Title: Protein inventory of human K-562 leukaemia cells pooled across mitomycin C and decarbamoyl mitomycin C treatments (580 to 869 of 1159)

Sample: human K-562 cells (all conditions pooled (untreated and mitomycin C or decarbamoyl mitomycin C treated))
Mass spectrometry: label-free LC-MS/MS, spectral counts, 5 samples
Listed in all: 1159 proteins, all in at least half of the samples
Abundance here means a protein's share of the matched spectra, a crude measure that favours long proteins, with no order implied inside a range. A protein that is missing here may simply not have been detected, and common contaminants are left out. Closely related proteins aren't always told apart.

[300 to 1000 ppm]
3-ketoacyl-CoA thiolase, peroxisomal (ACAA1); Acetyl-CoA carboxylase 1 (ACACA); Alpha-centractin (ACTR1A); Alkyldihydroxyacetonephosphate synthase, peroxisomal (AGPS); Neuroblast differentiation-associated protein AHNAK (AHNAK); Aminoacyl tRNA synthase complex-interacting multifunctional protein 2 (AIMP2); Aldehyde dehydrogenase, mitochondrial (ALDH2); Acidic leucine-rich nuclear phosphoprotein 32 family member A (ANP32A); Rho GDP-dissociation inhibitor 1 (ARHGDIA); Acid ceramidase (ASAH1); BAG family molecular chaperone regulator 2 (BAG2); Mitotic checkpoint protein BUB3 (BUB3); F-actin-capping protein subunit alpha-1 (CAPZA1); F-actin-capping protein subunit beta (CAPZB); Cell cycle and apoptosis regulator protein 2 (CCAR2); CDGSH iron-sulfur domain-containing protein 2 (CISD2); Cytosolic non-specific dipeptidase (CNDP2); 2',3'-cyclic-nucleotide 3'-phosphodiesterase (CNP); Protein canopy homolog 2 (CNPY2); Casein kinase II subunit alpha (CSNK2A1); Casein kinase II subunit alpha' (CSNK2A2); CYFIP-related Rac1 interactor B (CYRIB); DnaJ homolog subfamily B member 11 (DNAJB11); Enoyl-CoA delta isomerase 2 (ECI2); Elongation factor 1-alpha 2 (EEF1A2).
Eukaryotic initiation factor 4A-II (EIF4A2); ER membrane protein complex subunit 1 (EMC1); Junctional adhesion molecule A (F11R); Peptidyl-prolyl cis-trans isomerase FKBP4 (FKBP4); Glutamine amidotransferase-like class 1 domain-containing protein 3, mitochondrial (GATD3); Glutaredoxin-related protein 5, mitochondrial (GLRX5); Glutamate dehydrogenase 1, mitochondrial (GLUD1); Guanine nucleotide-binding protein G(i) subunit alpha-3 (GNAI3); Guanine nucleotide-binding protein G(I)/G(S)/G(T) subunit beta-2 (GNB2); Guanine nucleotide-binding protein-like 1 (GNL1); Golgi reassembly-stacking protein 2 (GORASP2); Histone acetyltransferase type B catalytic subunit (HAT1); Heterogeneous nuclear ribonucleoprotein A0 (HNRNPA0); 10 kDa heat shock protein, mitochondrial (HSPE1); Intercellular adhesion molecule 1 (ICAM1); Mitochondrial proton/calcium exchanger protein (LETM1); Microtubule-associated protein RP/EB family member 1 (MAPRE1); Glutathione S-transferase 3, mitochondrial (MGST3); NADH dehydrogenase [ubiquinone] 1 beta subcomplex subunit 10 (NDUFB10); NADH dehydrogenase [ubiquinone] iron-sulfur protein 8, mitochondrial (NDUFS8); Nucleoside diphosphate kinase B (NME2); Vesicle-fusing ATPase (NSF); Polyadenylate-binding protein 4 (PABPC4); Platelet-activating factor acetylhydrolase IB subunit alpha1 (PAFAH1B3); Prenylcysteine oxidase 1 (PCYOX1).
Programmed cell death protein 4 (PDCD4); Proline-, glutamic acid- and leucine-rich protein 1 (PELP1); Serine/threonine-protein kinase N1 (PKN1); Bone marrow proteoglycan (PRG2); cAMP-dependent protein kinase type I-alpha regulatory subunit (PRKAR1A); U4/U6 small nuclear ribonucleoprotein Prp31 (PRPF31); Proteasome subunit alpha type-1 (PSMA1); 26S proteasome regulatory subunit 4 (PSMC1); Poly(U)-binding-splicing factor PUF60 (PUF60); Pyrroline-5-carboxylate reductase 2 (PYCR2); Glutamine--tRNA ligase (QARS1); Ras-related protein Rab-21 (RAB21); ATP-dependent DNA helicase Q1 (RECQL); Mitochondrial Rho GTPase 2 (RHOT2); Small ribosomal subunit protein uS13 (RPS18); Small ribosomal subunit protein eS6 (RPS6); Protein sel-1 homolog 1 (SEL1L); Mitochondrial dicarboxylate carrier (SLC25A10); Signal recognition particle subunit SRP68 (SRP68); Stromal interaction molecule 1 (STIM1); SUN domain-containing protein 2 (SUN2); Surfeit locus protein 4 (SURF4); E3 ubiquitin/ISG15 ligase TRIM25 (TRIM25); Tubulin alpha-4A chain (TUBA4A); Tubulin beta-3 chain (TUBB3).
Thioredoxin (TXN); Ubiquitin carboxyl-terminal hydrolase isozyme L5 (UCHL5); Cytochrome b-c1 complex subunit Rieske, mitochondrial (UQCRFS1); Methylosome protein WDR77 (WDR77); Y-box-binding protein 1 (YBX1).

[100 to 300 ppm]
Aladin (AAAS); Alanine--tRNA ligase, mitochondrial (AARS2); Cytosolic acyl coenzyme A thioester hydrolase (ACOT7); Low molecular weight phosphotyrosine protein phosphatase (ACP1); Alpha-actinin-4 (ACTN4); Adenosylhomocysteinase (AHCY); Aldo-keto reductase family 1 member A1 (AKR1A1); Aflatoxin B1 aldehyde reductase member 2 (AKR7A2); Delta-1-pyrroline-5-carboxylate synthase (ALDH18A1); Aldehyde dehydrogenase X, mitochondrial (ALDH1B1); AP-2 complex subunit alpha-1 (AP2A1); Adipocyte plasma membrane-associated protein (APMAP); DNA dC->dU-editing enzyme APOBEC-3C (APOBEC3C); MICOS complex subunit MIC27 (APOOL); Actin-related protein 2/3 complex subunit 2 (ARPC2); Asparagine synthetase [glutamine-hydrolyzing] (ASNS); ATPase family AAA domain-containing protein 3B (ATAD3B); ATP synthase peripheral stalk subunit F6, mitochondrial (ATP5PF); V-type proton ATPase subunit B, brain isoform (ATP6V1B2); Large proline-rich protein BAG6 (BAG6); Biliverdin reductase A (BLVRA); BRO1 domain-containing protein BROX (BROX); Calcyclin-binding protein (CACYBP); Calpain-1 catalytic subunit (CAPN1); Calpain small subunit 1 (CAPNS1); Caveolae-associated protein 1 (CAVIN1); CD59 glycoprotein (CD59); Cyclin-dependent kinase 2 (CDK2).
Chromodomain-helicase-DNA-binding protein 4 (CHD4); Charged multivesicular body protein 4b (CHMP4B); Chloride intracellular channel protein 4 (CLIC4); CCR4-NOT transcription complex subunit 1 (CNOT1); Procollagen galactosyltransferase 1 (COLGALT1); COP9 signalosome complex subunit 8 (COPS8); Coronin-1A (CORO1A); Cytochrome c oxidase subunit 7A2, mitochondrial (COX7A2); Cold shock domain-containing protein E1 (CSDE1); Casein kinase II subunit beta (CSNK2B); Cancer/testis antigen 47A (CT47A1); C-terminal-binding protein 1 (CTBP1); Cathepsin B (CTSB); Cathepsin D (CTSD); Protein CutA (CUTA); NADH-cytochrome b5 reductase 1 (CYB5R1); Dynactin subunit 2 (DCTN2); L-xylulose reductase (DCXR); ATP-dependent RNA helicase DDX18 (DDX18); ATP-dependent RNA helicase DDX19A (DDX19A/DDX19B); ATP-dependent RNA helicase DDX50 (DDX50); Dehydrogenase/reductase SDR family member 2, mitochondrial (DHRS2); Exosome complex exonuclease RRP44 (DIS3); DnaJ homolog subfamily A member 1 (DNAJA1); DnaJ homolog subfamily A member 3, mitochondrial (DNAJA3); DnaJ homolog subfamily C member 11 (DNAJC11); Translation initiation factor eIF2B subunit delta (EIF2B4); Eukaryotic translation initiation factor 2 subunit 1 (EIF2S1).
Eukaryotic translation initiation factor 3 subunit I (EIF3I); Eukaryotic translation initiation factor 3 subunit L (EIF3L); Eukaryotic translation initiation factor 4 gamma 1 (EIF4G1); Eukaryotic translation initiation factor 4H (EIF4H); ELAV-like protein 1 (ELAVL1); Endoplasmic reticulum membrane protein complex subunit 7 (EMC7); Emerin (EMD); Endoplasmic reticulum aminopeptidase 1 (ERAP1); Endoplasmic reticulum lectin 1 (ERLEC1); Endoplasmic reticulum metallopeptidase 1 (ERMP1); S-formylglutathione hydrolase (ESD); Exosome complex component 10 (EXOSC10); Exosome complex component RRP42 (EXOSC7); Ezrin (EZR); Flap endonuclease 1 (FEN1); Protein flightless-1 homolog (FLII); Far upstream element-binding protein 1 (FUBP1); RNA-binding protein FXR1 (FXR1); Galactose mutarotase (GALM); Polypeptide N-acetylgalactosaminyltransferase 2 (GALNT2); Glyoxylate reductase/hydroxypyruvate reductase (GRHPR); Eukaryotic peptide chain release factor GTP-binding subunit ERF3A (GSPT1); Glutathione S-transferase kappa 1 (GSTK1); GTP-binding protein 4 (GTPBP4); Histone H2B type 1-J (H2BC11/H2BC17/H2BC3/…); HEAT repeat-containing protein 1 (HEATR1); High mobility group protein B2 (HMGB2); Heterogeneous nuclear ribonucleoprotein D0 (HNRNPD).
Hippocalcin-like protein 1 (HPCAL1); Inactive hydroxysteroid dehydrogenase-like protein 1 (HSDL1); Heat shock 70 kDa protein 4L (HSPA4L); Insulin-like growth factor 2 mRNA-binding protein 2 (IGF2BP2); Ubiquitin-like protein ISG15 (ISG15); Far upstream element-binding protein 2 (KHSRP); Kinesin-1 heavy chain (KIF5B); Kinesin-like protein KIFC1 (KIFC1); Importin subunit alpha-7 (KPNA6); Ribosomal biogenesis protein LAS1L (LAS1L); Leucyl-cystinyl aminopeptidase (LNPEP); Lipopolysaccharide-responsive and beige-like anchor protein (LRBA); Luc7-like protein 3 (LUC7L3); Acyl-protein thioesterase 1 (LYPLA1); Methylcrotonoyl-CoA carboxylase subunit alpha, mitochondrial (MCCC1); Methylcrotonoyl-CoA carboxylase beta chain, mitochondrial (MCCC2); Protein LYRIC (MTDH); C-1-tetrahydrofolate synthase, cytoplasmic (MTHFD1); Metaxin-1 (MTX1); N-alpha-acetyltransferase 15, NatA auxiliary subunit (NAA15); Nuclear cap-binding protein subunit 1 (NCBP1); NADH dehydrogenase [ubiquinone] 1 alpha subcomplex subunit 11 (NDUFA11); NADH dehydrogenase [ubiquinone] 1 alpha subcomplex subunit 2 (NDUFA2); NADH dehydrogenase [ubiquinone] 1 beta subcomplex subunit 8, mitochondrial (NDUFB8); NADH dehydrogenase [ubiquinone] flavoprotein 2, mitochondrial (NDUFV2); Adaptin ear-binding coat-associated protein 2 (NECAP2); E3 ubiquitin-protein ligase NEDD4 (NEDD4); Protein Niban 1 (NIBAN1).
Protein NipSnap homolog 2 (NIPSNAP2); Nucleoside diphosphate kinase A (NME1); Polynucleotide 5'-hydroxyl-kinase NOL9 (NOL9); Sterol-4-alpha-carboxylate 3-dehydrogenase, decarboxylating (NSDHL); NudC domain-containing protein 1 (NUDCD1); NudC domain-containing protein 2 (NUDCD2); Nuclear pore complex protein Nup133 (NUP133); Nucleoporin Nup37 (NUP37); Nucleoporin Nup43 (NUP43); Nuclear pore complex protein Nup98-Nup96 (NUP98); OCIA domain-containing protein 1 (OCIAD1); Dynamin-like GTPase OPA1, mitochondrial (OPA1); Prolyl 4-hydroxylase subunit alpha-1 (P4HA1); Platelet-activating factor acetylhydrolase IB subunit beta (PAFAH1B1); Pyruvate dehydrogenase E1 component subunit alpha, somatic form, mitochondrial (PDHA1); Phosphoglycerate mutase 1 (PGAM1); Membrane-associated progesterone receptor component 2 (PGRMC2); GPI-anchor transamidase component PIGS (PIGS); Plectin (PLEC); Mitochondrial-processing peptidase subunit beta (PMPCB); NADPH--cytochrome P450 reductase (POR); POTE ankyrin domain family member F (POTEF); Inorganic pyrophosphatase (PPA1); Peptidyl-prolyl cis-trans isomerase H (PPIH); Inositol hexakisphosphate and diphosphoinositol-pentakisphosphate kinase 2 (PPIP5K2); Serine/threonine-protein phosphatase 2A 55 kDa regulatory subunit B alpha isoform (PPP2R2A); Peroxiredoxin-1 (PRDX1); Serine/threonine-protein kinase PRP4 homolog (PRP4K).
Ribose-phosphate pyrophosphokinase 1 (PRPS1); Proteasome subunit beta type-3 (PSMB3); 26S proteasome non-ATPase regulatory subunit 7 (PSMD7); 26S proteasome non-ATPase regulatory subunit 8 (PSMD8); Tyrosine-protein phosphatase non-receptor type 1 (PTPN1); Glycogen phosphorylase, brain form (PYGB); Ras-related protein Rab-11A (RAB11A/RAB11B); Ras-related protein Rab-35 (RAB35); Ras-related protein Rab-5A (RAB5A); Ras-related protein Rab-5B (RAB5B); Ras-related protein Ral-A (RALA); Ras-related protein Rap-2b (RAP2B); RNA-binding protein 39 (RBM39); RNA-binding motif protein, X chromosome (RBMX); Transcription factor p65 (RELA); Replication factor C subunit 4 (RFC4); Chaperone Ric-8A (RIC8A); RNA-binding protein RO60 (RO60); Replication protein A 32 kDa subunit (RPA2); Large ribosomal subunit protein uL16 (RPL10); Large ribosomal subunit protein uL23 (RPL23A); Large ribosomal subunit protein uL15 (RPL27A); Large ribosomal subunit protein eL32 (RPL32); Small ribosomal subunit protein uS15 (RPS13); Small ribosomal subunit protein eS19 (RPS19); Ribosomal protein S6 kinase alpha-1 (RPS6KA1); RNA 3'-terminal phosphate cyclase (RTCA); SAM domain-containing protein SAMSN-1 (SAMSN1).
Histone deacetylase complex subunit SAP18 (SAP18); Small COPII coat GTPase SAR1A (SAR1A/SAR1B); Saccharopine dehydrogenase-like oxidoreductase (SCCPDH); Syntenin-1 (SDCBP); Septin-2 (SEPTIN2); Monocarboxylate transporter 1 (SLC16A1); Mitochondrial adenyl nucleotide antiporter SLC25A24 (SLC25A24); Zinc transporter SLC39A7 (SLC39A7); Structural maintenance of chromosomes protein 3 (SMC3); U1 small nuclear ribonucleoprotein 70 kDa (SNRNP70); Small nuclear ribonucleoprotein Sm D3 (SNRPD3); Sorting nexin-3 (SNX3); Sorting nexin-9 (SNX9); Serine palmitoyltransferase 1 (SPTLC1); Sequestosome-1 (SQSTM1); Signal recognition particle receptor subunit alpha (SRPRA); Serine/arginine-rich splicing factor 10 (SRSF10); Translocon-associated protein subunit gamma (SSR3); Signal transducer and activator of transcription 1-alpha/beta (STAT1); Serine-threonine kinase receptor-associated protein (STRAP); FAST kinase domain-containing protein 4 (TBRG4); THO complex subunit 2 (THOC2); Transmembrane emp24 domain-containing protein 5 (TMED5); Transmembrane protein 33 (TMEM33); Transmembrane protein 43 (TMEM43); Transportin-2 (TNPO2); Nucleoprotein TPR (TPR); Multifunctional methyltransferase subunit TRM112-like protein (TRMT112).
Elongation factor Ts, mitochondrial (TSFM); Tubulin beta-2A chain (TUBB2A); Thioredoxin domain-containing protein 5 (TXNDC5); Thioredoxin-like protein 1 (TXNL1); SUMO-activating enzyme subunit 2 (UBA2); Polyubiquitin-B (UBB/UBC/RPS27A); Ubiquitin-conjugating enzyme E2 D3 (UBE2D3/UBE2D2); Ubiquitin carboxyl-terminal hydrolase 15 (USP15); Ubiquitin carboxyl-terminal hydrolase 48 (USP48); Vasodilator-stimulated phosphoprotein (VASP); Vacuolar protein sorting-associated protein 26A (VPS26A); Exportin-7 (XPO7); 14-3-3 protein eta (YWHAH); Zinc finger CCCH-type antiviral protein 1 (ZC3HAV1).